Oryza sativa Os03g0818100 (Multiple inositol polyphosphate phosphatase) [A3AP28]

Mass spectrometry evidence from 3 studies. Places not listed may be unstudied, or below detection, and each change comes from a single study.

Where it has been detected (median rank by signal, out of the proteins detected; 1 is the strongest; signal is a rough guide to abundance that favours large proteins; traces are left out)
• seed [#1300 of 6000 (1 study)]
• leaf [#2700 of 7700 (2 studies, 2600 to 2700)]
• seedling [#2500 of 4200 (1 study)]

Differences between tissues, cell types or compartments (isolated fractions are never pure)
• seed vs leaf [Oryza sativa]: 2.5-fold higher (n=3)